== Proteins in nuclei-enriched inflorescence extracts of Arabidopsis thaliana ap1-11 plants expressing GFP-tagged wild-type AP1 (rows 1–267 of 3215) ==

APETALA1 (AP1) is a MADS-domain transcription factor that specifies floral meristem identity in Arabidopsis. Inflorescences with unopened flowers were taken from ap1-11 loss-of-function mutant plants rescued with a GFP-tagged genomic copy of wild-type AP1. Nuclei were enriched by filtration and low-speed centrifugation in a hexylene glycol buffer, then lysed with nuclease and sonication. The cleared soluble extract, which serves as the input for GFP pull-downs of AP1 complexes, was digested and measured.

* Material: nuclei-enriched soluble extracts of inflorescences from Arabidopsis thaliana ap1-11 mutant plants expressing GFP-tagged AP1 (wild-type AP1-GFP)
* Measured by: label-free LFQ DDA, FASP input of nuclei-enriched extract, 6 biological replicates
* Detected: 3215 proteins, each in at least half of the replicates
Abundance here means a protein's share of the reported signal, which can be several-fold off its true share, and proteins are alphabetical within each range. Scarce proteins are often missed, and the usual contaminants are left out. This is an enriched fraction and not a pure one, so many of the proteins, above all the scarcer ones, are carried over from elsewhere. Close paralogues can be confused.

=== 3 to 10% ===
Histone H4 (At1g07660) [P59259]: known location: nucleus and chromosome; Ribulose bisphosphate carboxylase large chain (rbcL) [O03042]: known location: plastid and chloroplast.

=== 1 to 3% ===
Histone H2B.10 (At5g22880) [Q9FFC0]: known location: nucleus and chromosome; Beta-D-glucopyranosyl abscisate beta-glucosidase (BGLU18) [Q9SE50]: known location: endoplasmic reticulum; Heat shock 70 kDa protein 1 (HSP70-1) [P22953]: known location: cytoplasm and cytosol; Histone H3.1 (HTR2/At5g65350) [P59226]: known location: nucleus and chromosome.

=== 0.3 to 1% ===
Elongation factor 1-alpha 2 (A2/A4/A3/…) [Q8W4H7]: known location: cytoplasm; ADP,ATP carrier protein 1, mitochondrial (AAC1) [P31167]: known location: mitochondrion; Non-classical arabinogalactan protein 31 (AGP31) [Q9FZA2]: known location: secreted and cell wall; ATPase 1, plasma membrane-type (AHA1) [P20649]: known location: cell membrane; Large ribosomal subunit protein uL3z (ARP1) [P17094]: known location: cytoplasm; Probable histone H2AXa (At1g08880/At1g54690) [O04848]: known location: nucleus and chromosome; Leucine--tRNA ligase, cytoplasmic (At1g09620) [F4I116]: known location: cytoplasm and cytosol; ATP synthase subunit alpha, mitochondrial (ATPA) [P92549]: known location: mitochondrion; ATP synthase subunit beta, chloroplastic (atpB) [P19366]: known location: plastid and chloroplast; Pyrophosphate-energized vacuolar membrane proton pump 1 (AVP1) [P31414]: known location: vacuole and endosome membrane; Heat shock 70 kDa protein BIP1 (BIP1) [Q9LKR3]: known location: endoplasmic reticulum and nucleus; DExH-box ATP-dependent RNA helicase DExH12 (BRR2A) [Q9SYP1]: known location: nucleus; Clathrin heavy chain 1 (CHC1) [Q0WNJ6]: known location: cytoplasmic vesicle membrane and membrane; Phragmoplastin DRP1A (DRP1A) [P42697]: known location: cytoplasm and cytoskeleton; rRNA 2'-O-methyltransferase fibrillarin 1 (FIB1) [Q9FEF8]: known location: nucleus and nucleolus; Heat shock protein 90-2 (HSP90-2) [P55737]: known location: cytoplasm; Histone H3.3 (HTR4/At1g75600) [P59169]: known location: nucleus and chromosome; Chlorophyll a-b binding protein, chloroplastic (LHB1B2) [Q39141]; Elongation factor 2 (LOS1) [Q9ASR1]: known location: cytoplasm; Eukaryotic aspartyl protease family protein (MOJ9.20) [F4K5B9]; 5-methyltetrahydropteroyltriglutamate--homocysteine methyltransferase 1 (MS1) [O50008]: known location: cytoplasm and cytosol; Nucleolar protein 56 (NOP56) [Q9SGT7]; Protein disulfide-isomerase like 2-1 (PDIL2-1) [O22263]: known location: endoplasmic reticulum; Probable aquaporin PIP1-4 (PIP1.4) [Q39196]: known location: cell membrane; Photosystem II protein D1 (psbA) [P83755]: known location: plastid and chloroplast; Photosystem II CP47 reaction center protein (psbB) [P56777]: known location: plastid and chloroplast.
Photosystem II CP43 reaction center protein (psbC) [P56778]: known location: plastid and chloroplast; Photosystem II D2 protein (psbD) [P56761]: known location: plastid and chloroplast; Small ribosomal subunit protein RACK1z (RACK1A) [O24456]: known location: cytoplasm and nucleus; Large ribosomal subunit protein uL5z (RPL11A/RPL11B) [P42795]: known location: nucleus and cytoplasm; Large ribosomal subunit protein eL15z (RPL15A/RPL15B) [O23515]; Large ribosomal subunit protein eL18x (RPL18C) [Q940B0]; Large ribosomal subunit protein uL4y (RPL4D) [P49691]; Large ribosomal subunit protein eL6z (RPL6A) [Q9FZ76]; Large ribosomal subunit protein eL8z (RPL7AA) [P49692]; Large ribosomal subunit protein uL30y (RPL7B) [P60040]; Large ribosomal subunit protein uL2z (RPL8A) [P46286]: known location: cytoplasm; Large ribosomal subunit protein uL6z/uL6y (RPL9B) [P49209]; Small ribosomal subunit protein uS17z (RPS11A) [P16181]: known location: cytoplasm; Small ribosomal subunit protein eS4z (RPS4A/RPS4B) [Q93VH9]: known location: cytoplasm; Small ribosomal subunit protein uS2z (RPSaA) [Q08682]: known location: cytoplasm; Adenosylhomocysteinase 1 (SAHH1) [O23255]; Subtilisin-like protease SBT1.3 (SBT1.3) [Q9FLI4]: known location: secreted; Subtilisin-like protease SBT3.13 (SBT3.13) [Q8GUK4]: known location: secreted; Myrosinase 2 (TGG2) [Q9C5C2]; Tubulin alpha-4 chain (TUBA4/TUBA2) [Q0WV25]: known location: cytoplasm and cytoskeleton; Tubulin beta-3 chain (TUBB3/TUBB2) [Q9ASR0]: known location: cytoplasm and cytoskeleton; V-type proton ATPase catalytic subunit A (VHA-A) [O23654]: known location: vacuole; Vegetative storage protein 1 (VSP1) [O49195]; Alpha-xylosidase 1 (XYL1) [Q9S7Y7]: known location: secreted and cell wall.

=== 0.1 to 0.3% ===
ADP,ATP carrier protein 2, mitochondrial (AAC2) [P40941]: known location: mitochondrion; Calcium-transporting ATPase 8, plasma membrane-type (ACA8) [Q9LF79]: known location: cell membrane; Actin-7 (ACT7) [P53492]: known location: cytoplasm and cytoskeleton; ATPase 11, plasma membrane-type (AHA11) [Q9LV11]: known location: membrane; ATPase 6, plasma membrane-type (AHA6) [Q9SH76]: known location: membrane; Aspartyl protease family protein 2 (APF2) [Q9LNJ3]; Anther-specific proline-rich protein APG (APG) [P40602]; Putative DNA-binding protein At1g48610 (At1g48610) [Q94AD1]: known location: nucleus; Probable elongation factor 1-gamma 2 (At1g57720) [Q9FVT2]; At2g10940/F15K19.1 (At2g10940) [Q9SKI0]; Coatomer subunit alpha-2 (At2g21390) [Q9SJT9]: known location: cytoplasm and Golgi; Histone H1.2 (At2g30620) [P26569]: known location: nucleus and chromosome; Histone deacetylase complex subunit SAP18 (At2g45640) [O64644]; Uncharacterized protein At3g06530 (At3g06530) [Q9C8Z4]: known location: nucleus and nucleolus; Leucine-rich repeat (LRR) family protein (At3g20820) [Q9LT39]; Coatomer subunit beta-1 (At4g31480) [Q9SV21]: known location: cytoplasm and Golgi; Coatomer subunit gamma (At4g34450) [Q0WW26]: known location: cytoplasm and Golgi; H/ACA ribonucleoprotein complex subunit 2-like protein (At5g08180) [Q9LEY9]: known location: nucleus and nucleolus; ATP synthase subunit beta-1, mitochondrial (At5g08670/At5g08690/At5g08680) [P83483]: known location: mitochondrion; Probable histone H2A.5 (At5g27670) [Q94F49]: known location: nucleus and chromosome; Chaperone protein dnaJ 3 (ATJ3) [Q94AW8]: known location: membrane; Beta-glucosidase 20 (BGLU20) [Q84WV2]: known location: endoplasmic reticulum; Acetyl-coenzyme A carboxylase carboxyl transferase subunit alpha, chloroplastic (CAC3) [Q9LD43]: known location: plastid and chloroplast.
H/ACA ribonucleoprotein complex subunit 4 (CBF5) [Q9LD90]: known location: nucleus and nucleolus; Cell division control protein 48 homolog A (CDC48A) [P54609]: known location: nucleus and cytoplasm; ISWI chromatin-remodeling complex ATPase CHR17 (CHR17) [F4JY24]: known location: nucleus; 110 kDa U5 small nuclear ribonucleoprotein component CLO (CLO) [Q9LNC5]: known location: nucleus; Chaperone protein ClpC1, chloroplastic (CLPC1) [Q9FI56]: known location: plastid and chloroplast; Calnexin homolog 1 (CNX1) [P29402]: known location: endoplasmic reticulum; Chaperonin CPN60, mitochondrial (CPN60) [P29197]: known location: mitochondrion; Protein CROWDED NUCLEI 1 (CRWN1) [F4HRT5]: known location: nucleus and nucleoplasm; Protein DUF642 L-GALACTONO-1,4-LACTONE-RESPONSIVE GENE 2 (DGR2) [Q94F20]: known location: secreted and cell wall; Delta(24)-sterol reductase (DIM) [Q39085]: known location: microsome membrane; Phragmoplastin DRP1C (DRP1C) [Q8LF21]: known location: cytoplasm and cytoskeleton; Dynamin-2A (DRP2A) [Q9SE83]: known location: cytoplasm and cytosol; Eukaryotic initiation factor 4A-III homolog (EIF4A3) [Q94A52]: known location: nucleus and nucleoplasm; NADH dehydrogenase [ubiquinone] iron-sulfur protein 1, mitochondrial (EMB1467) [Q9FGI6]: known location: mitochondrion; P-loop containing nucleoside triphosphate hydrolases superfamily protein (EMB2765) [Q8L5Y4]; GDSL esterase/lipase EXL4 (EXL4) [Q0WUV7]: known location: secreted and extracellular space; Myrosinase-binding protein 2 (F-ATMBP) [Q9SAV1]; At3g52500 (F22O6_120) [Q9SVD1]; Fructose-bisphosphate aldolase 8, cytosolic (FBA8) [Q9LF98]: known location: cytoplasm and cytosol; Glyceraldehyde-3-phosphate dehydrogenase GAPC1, cytosolic (GAPC1) [P25858]: known location: cytoplasm and nucleus; Nuclear pore complex protein GP210 (GB210) [F4KHD8]: known location: nucleus and nuclear pore complex; Guanylate-binding family protein (GBPL3) [F4KG14]; GLABROUS1 enhancer-binding protein-like (GEBPL) [Q9SB42]: known location: nucleus.
Germin-like protein subfamily 3 member 1 (GLP1) [P94040]: known location: secreted and extracellular space; 14-3-3-like protein GF14 omega (GRF2) [Q01525]: known location: nucleus and cytoplasm; Histone deacetylase HDT2 (HDT2) [Q56WH4]: known location: nucleus and nucleolus; At3g18035 (HON4) [Q9LSK7]; At1g48620 (HON5) [Q4V3D1]; Endoplasmin homolog (HSP90-7) [Q9STX5]: known location: endoplasmic reticulum; Protein HOTHEAD (HTH) [Q9S746]; Jacalin-related lectin 35 (JAL35) [O04309]; Photosystem I chlorophyll a/b-binding protein 3-1, chloroplastic (LHCA3) [Q9SY97]: known location: plastid and chloroplast; Chlorophyll a-b binding protein 2.1, chloroplastic (LHCB2.1) [Q9SHR7]: known location: plastid and chloroplast; Chlorophyll a-b binding protein CP29.1, chloroplastic (LHCB4.1) [Q07473]: known location: plastid and chloroplast; Chlorophyll a-b binding protein CP29.2, chloroplastic (LHCB4.2) [Q9XF88]: known location: plastid and chloroplast; Chlorophyll a-b binding protein CP26, chloroplastic (LHCB5) [Q9XF89]: known location: plastid and chloroplast; Chlorophyll a-b binding protein, chloroplastic (LHCB6) [Q9LMQ2]; Lipoxygenase 2, chloroplastic (LOX2) [P38418]: known location: plastid and chloroplast; Probable mitochondrial-processing peptidase subunit beta, mitochondrial (MPPbeta) [Q42290]: known location: mitochondrion; Mitochondrial phosphate carrier protein 3, mitochondrial (MPT3) [Q9FMU6]: known location: mitochondrion; Probable nucleolar protein 5-1 (NOP5-1) [O04658]: known location: nucleus and nucleolus; Probable nucleolar protein 5-2 (NOP5-2) [Q9MAB3]: known location: nucleus and nucleolus; DNA-directed RNA polymerase II subunit RPB1 (NRPB1) [P18616]: known location: nucleus; Nuclear-pore anchor (NUA) [A4GSN8]: known location: nucleus and nuclear pore complex; Nucleolin 1 (NUCL1) [Q9FVQ1]: known location: nucleus and nucleolus; Nuclear pore complex protein NUP155 (NUP155) [F4HXV6]: known location: nucleus and nuclear pore complex.
Hyperosmolality-gated Ca2+ permeable channel 3.1 (OSCA3.1) [Q9C8G5]: known location: membrane; Dolichyl-diphosphooligosaccharide--protein glycosyltransferase 48 kDa subunit (OST48) [Q944K2]: known location: endoplasmic reticulum; Sister chromatid cohesion protein PDS5 homolog A (PDS5A) [B6EUB3]: known location: nucleus; Cytochrome f (petA) [P56771]: known location: plastid and chloroplast; Aquaporin PIP1-2 (PIP1-2) [Q06611]: known location: cell membrane; Aquaporin PIP2-1 (PIP2-1) [P43286]: known location: cell membrane; Aquaporin PIP2-7 (PIP2-7) [P93004]: known location: cell membrane; Pectinesterase/pectinesterase inhibitor 3 (PME3) [O49006]: known location: secreted and extracellular space; Pre-mRNA-processing-splicing factor 8A (PRP8A/PRP8B) [Q9SSD2]: known location: nucleus; Photosystem I P700 chlorophyll a apoprotein A1 (psaA) [P56766]: known location: plastid and chloroplast; Cytochrome b559 subunit alpha (psbE) [P56779]: known location: plastid and chloroplast; Oxygen-evolving enhancer protein 1-1, chloroplastic (PSBO1) [P23321]: known location: plastid and chloroplast; Photosystem II 22 kDa protein, chloroplastic (PSBS) [Q9XF91]: known location: plastid and chloroplast; Ribulose bisphosphate carboxylase small subunit 3B, chloroplastic (RBCS-3B/RBCS-2B) [P10798]: known location: plastid and chloroplast; Ribulose bisphosphate carboxylase/oxygenase activase, chloroplastic (RCA) [P10896]: known location: plastid and chloroplast; UDP-arabinopyranose mutase 1 (RGP1) [Q9SRT9]: known location: cytoplasm and cytosol; DEAD-box ATP-dependent RNA helicase 3, chloroplastic (RH3) [Q8L7S8]: known location: plastid and chloroplast; Large ribosomal subunit protein uL16z (RPL10A) [Q93VT9]: known location: cytoplasm and nucleus; Large ribosomal subunit protein uL1y (RPL10AB) [P59230]; Large ribosomal subunit protein uL11z (RPL12A) [P50883]; Large ribosomal subunit protein eL20y (RPL18AB) [P51418]; Large ribosomal subunit protein eL19x (RPL19A) [Q9SRX2]; Large ribosomal subunit protein eL22y (RPL22C) [Q9FE58].
Large ribosomal subunit protein uL14x/uL14z/uL14y (RPL23A) [P49690]; Large ribosomal subunit protein uL23y (RPL23AB/RPL23AA) [Q9M3C3]; Large ribosomal subunit protein uL24z (RPL26A) [P51414]; Large ribosomal subunit protein eL27y (RPL27B) [Q8LCL3]; Large ribosomal subunit protein eL34y (RPL34B) [Q9FE65]; Large ribosomal subunit protein eL33x (RPL35AD) [P51422]; Large ribosomal subunit protein eL36y (RPL36B) [Q9M352]; Large ribosomal subunit protein uL4z (RPL4A) [Q9SF40]; Large ribosomal subunit protein uL18y (RPL5B) [P49227]: known location: cytoplasm and nucleus; Large ribosomal subunit protein eL6y (RPL6B/RPL6C) [Q9C9C6]; Large ribosomal subunit protein uL30x (RPL7C) [P60039]; Dolichyl-diphosphooligosaccharide--protein glycosyltransferase subunit 2 (RPN2) [Q93Z16]: known location: endoplasmic reticulum; Large ribosomal subunit protein uL10y (RPP0B) [Q42112]; Small ribosomal subunit protein eS10x (RPS10C) [Q9LTF2]: known location: cytoplasm; Small ribosomal subunit protein uS11z (RPS14A) [Q9SIH0]: known location: cytoplasm; Small ribosomal subunit protein uS8z/uS8w (RPS15AA) [P42798]: known location: cytoplasm; Small ribosomal subunit protein uS9x (RPS16C) [Q42340]: known location: cytoplasm; Small ribosomal subunit protein uS13z/uS13y/uS13x (RPS18A) [P34788]: known location: cytoplasm; Small ribosomal subunit protein eS26x (RPS26C) [Q9LYK9]; Ubiquitin-ribosomal protein eS31y fusion protein (RPS27AB/RPS27AC/RPS27AA) [P59232]: known location: cytoplasm and nucleus; Small ribosomal subunit protein uS5x (RPS2C) [P49688]; Small ribosomal subunit protein eS1y (RPS3AB) [Q42262]: known location: cytoplasm; Small ribosomal subunit protein uS3y (RPS3B) [Q9M339].
Small ribosomal subunit protein uS7z (RPS5A) [Q9ZUT9]; Small ribosomal subunit protein eS6y (RPS6B) [P51430]; Small ribosomal subunit protein eS7x (RPS7C) [Q8LD03]; Small ribosomal subunit protein eS8z (RPS8A) [Q93VG5]; Small ribosomal subunit protein uS4z (RPS9B) [Q9LXG1]; Spliceosome-associated protein 130 B (SAP130B/SAP130A) [P0DKL6]: known location: nucleus; Subtilisin-like protease SBT1.6 (SBT1.6) [O49607]; Subtilisin-like protease SBT1.8 (SBT1.8) [Q9ZUF6]: known location: secreted; Serine carboxypeptidase-like 25 (SCPL25) [Q8L9Y0]: known location: secreted; Serine hydroxymethyltransferase 4 (SHM4) [O23254]: known location: cytoplasm; At4g22010 (SKS4) [O65449]; Myrosinase 1 (TGG1) [P37702]: known location: vacuole; Protein TIC 214 (TIC214) [P56785]: known location: plastid and chloroplast; Eukaryotic initiation factor 4A-2 (TIF4A-2) [P41377]: known location: cytoplasm; Aquaporin TIP1-1 (TIP1-1) [P25818]: known location: vacuole; Transmembrane 9 superfamily member 9 (TMN9) [Q9C5N2]: known location: endosome membrane and Golgi; Translocase of chloroplast 159, chloroplastic (TOC159) [O81283]: known location: plastid and chloroplast; Protein TOC75-3, chloroplastic (TOC75-3) [Q9STE8]: known location: plastid and chloroplast; Elongation factor Tu, chloroplastic (TUFA) [P17745]: known location: plastid and chloroplast; Mitochondrial outer membrane protein porin 1 (VDAC1) [Q9SRH5]: known location: mitochondrion; V-type proton ATPase subunit a3 (VHA-a3) [Q8W4S4]: known location: vacuole; V-type proton ATPase subunit B1 (VHA-B1) [P11574]: known location: vacuole; V-type proton ATPase subunit E1 (VHA-E1) [Q39258]: known location: vacuole.

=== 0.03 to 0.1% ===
Actin-3 (ACT3/ACT1) [P0CJ47]: known location: cytoplasm and cytoskeleton; Seed dormancy control protein (At1g15320) [Q1PFW1]; Coatomer subunit beta'-2 (At1g52360) [Q9C827]: known location: cytoplasm and Golgi; Expressed protein (At2g03510) [Q9ZQ87]; AT2G34250 protein (At2g34250) [O80774]; Putative H/ACA ribonucleoprotein complex subunit 1-like protein 1 (At3g03920) [Q8VZT0]: known location: nucleus and nucleolus; Endoglucanase 17 (At4g02290) [O81416]: known location: secreted; NADH dehydrogenase [ubiquinone] flavoprotein 1, mitochondrial (At5g08530) [Q9FNN5]: known location: mitochondrion; ER membrane protein complex subunit 1 (At5g11560) [F4JXW9]; ATP synthase gamma chain 1, chloroplastic (ATPC1) [Q01908]: known location: plastid and chloroplast; Beta-galactosidase 7 (BGAL7) [Q9SCV5]: known location: secreted and extracellular space; Glycosyl hydrolase family protein (BGLC1) [A0A1P8BG25]; Cell division cycle 5-like protein (CDC5) [P92948]: known location: nucleus; Clathrin heavy chain 2 (CHC2) [Q0WLB5]: known location: cytoplasmic vesicle membrane and membrane; Chaperonin 60 subunit alpha 1, chloroplastic (CPN60A1) [P21238]: known location: plastid and chloroplast; Chaperonin 60 subunit beta 1, chloroplastic (CPN60B1) [P21240]: known location: plastid and chloroplast; Protein CROWDED NUCLEI 4 (CRWN4) [Q9FLH0]: known location: nucleus and nucleoplasm; Phragmoplastin DRP1E (DRP1E) [Q9FNX5]: known location: cytoplasm and cytoskeleton; Mitochondrial dicarboxylate/tricarboxylate transporter DTC (DTC) [Q9C5M0]: known location: mitochondrion.
Calcium-transporting ATPase 1, endoplasmic reticulum-type (ECA1) [P92939]: known location: endoplasmic reticulum; Very-long-chain enoyl-CoA reductase (ECR) [Q9M2U2]: known location: endoplasmic reticulum; Cwf15 / Cwc15 cell cycle control family protein (EMB2769) [Q9LK52]; GDSL esterase/lipase ESM1 (ESM1) [Q9LJG3]: known location: secreted; Eukaryotic aspartyl protease family protein (F15G16.210) [Q9M356]; Fructose-bisphosphate aldolase 2, chloroplastic (FBA2) [Q944G9]: known location: plastid and chloroplast; 3-ketoacyl-CoA synthase 10 (FDH) [Q570B4]: known location: endoplasmic reticulum; Glyceraldehyde-3-phosphate dehydrogenase GAPB, chloroplastic (GAPB) [P25857]: known location: plastid and chloroplast; Tapetal oleosin GRP-17 (GRP17) [Q9LY09]: known location: secreted and extracellular space; DNA gyrase subunit A, chloroplastic/mitochondrial (GYRA) [Q9CAF6]: known location: plastid and chloroplast; Heat shock 70 kDa protein 3 (HSP70-3) [O65719]: known location: cytoplasm and nucleus; Jacalin-related lectin 23 (JAL23) [O80948]; Chlorophyll a-b binding protein 6, chloroplastic (LHCA1) [Q01667]: known location: plastid and chloroplast; Chlorophyll a-b binding protein 4, chloroplastic (LHCA4) [P27521]: known location: plastid and chloroplast; S-adenosylmethionine synthase 3 (METK3) [Q9SJL8]: known location: cytoplasm; NADH dehydrogenase [ubiquinone] iron-sulfur protein 2 (NAD7) [P93306]: known location: mitochondrion; DNA-directed RNA polymerase II subunit 2 (NRPB2) [P38420]: known location: nucleus; Vesicle-fusing ATPase (NSF) [Q9M0Y8]: known location: cytoplasm; Nuclear pore complex protein NUP205 (NUP205) [F4KBW6]: known location: nucleus and nuclear pore complex.
Dolichyl-diphosphooligosaccharide--protein glycosyltransferase subunit 1B (OST1B) [Q9ZUA0]: known location: endoplasmic reticulum; Sister chromatid cohesion protein PDS5 homolog C (PDS5C) [Q8GUP3]: known location: nucleus; Prohibitin-3, mitochondrial (PHB3) [O04331]: known location: cell membrane and mitochondrion; Pre-mRNA-processing factor 19 homolog 2 (PRP19B) [O22785]: known location: nucleus; Photosystem I P700 chlorophyll a apoprotein A2 (psaB) [P56767]: known location: plastid and chloroplast; Photosystem I reaction center subunit III, chloroplastic (PSAF) [Q9SHE8]: known location: plastid and chloroplast; Photosystem II reaction center protein H (psbH) [P56780]: known location: plastid and chloroplast; Large ribosomal subunit protein uL13c (RPL13) [Q9SYL9]: known location: plastid and chloroplast; Large ribosomal subunit protein uL13z (RPL13AA) [Q9SFU1]; Large ribosomal subunit protein eL13z (RPL13B) [P41127]: known location: cytoplasm; Large ribosomal subunit protein eL14y (RPL14B) [Q9T043]; Large ribosomal subunit protein eL43y (RPL37AC) [Q8RXU5]; Small ribosomal subunit protein eS10y (RPS10B) [Q9FFS8]: known location: cytoplasm; Small ribosomal subunit protein uS15y (RPS13B) [P59224]; Small ribosomal subunit protein eS19z (RPS19A) [Q9SGA6]; Small ribosomal subunit protein uS10z/uS10x (RPS20A) [P49200]; Small ribosomal subunit protein eS24z (RPS24A) [Q9SS17]; Small ribosomal subunit protein eS24y (RPS24B) [Q8LC83]; Small ribosomal subunit protein uS3c (rps3) [P56798]: known location: plastid and chloroplast.
Small ribosomal subunit protein eS1z (RPS3AA) [Q9CAV0]: known location: cytoplasm; FACT complex subunit SPT16 (SPT16) [O82491]: known location: nucleus and chromosome; Serine/arginine-rich splicing factor SR34A (SR34A) [A2RVS6]: known location: nucleus and nucleoplasm; Carbohydrate-binding-like fold (T12C14_60) [Q9LZQ4]; Tetratricopeptide repeat (TPR)-like superfamily protein (T32B20.g) [Q9LKU3]; Eukaryotic translation initiation factor 3 subunit A (TIF3A1) [Q9LD55]: known location: cytoplasm; Eukaryotic translation initiation factor 3 subunit C (TIF3C1) [O49160]: known location: cytoplasm; Transketolase-1, chloroplastic (TKL-1) [Q8RWV0]: known location: plastid and chloroplast; Transmembrane 9 superfamily member 3 (TMN3) [Q9ZPS7]: known location: endosome membrane and Golgi; Ribonuclease TUDOR 2 (TSN2) [Q9FLT0]: known location: cytoplasm and perinuclear region; Tubulin beta-7 chain (TUBB7) [P29515]: known location: cytoplasm and cytoskeleton; UDP-glucose 6-dehydrogenase 3 (UGD3) [Q9LF33]; V-type proton ATPase subunit C (VHA-C) [Q9SDS7]: known location: vacuole; V-type proton ATPase subunit d1 (VHA-d1) [Q9LJI5]: known location: vacuole; V-type proton ATPase subunit H (VHA-H) [Q9LX65]: known location: vacuole; Xylose isomerase (XYLA) [Q9FKK7].

Core histones H4, H2B and H3 are among the most abundant proteins, as expected for nuclear chromatin released by nuclease and sonication. The Rubisco large subunit ranks second, and photosystem II core proteins, vacuolar and plasma-membrane pumps, and ribosomal proteins also rank high, so this is a crude nuclei-enriched fraction rather than pure nuclei. Myrosinase TGG2 and the beta-glucosidase BGLU18 are typical abundant proteins of Brassicaceae tissues.